## Uridine 2',3'-cyclic phosphate

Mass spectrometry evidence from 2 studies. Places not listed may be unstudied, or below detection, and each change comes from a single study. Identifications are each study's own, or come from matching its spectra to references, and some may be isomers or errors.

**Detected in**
cecum (Mus musculus) — 1 study
cecal contents (Mus musculus) — 1 study
colon mucosa (Mus musculus) — 1 study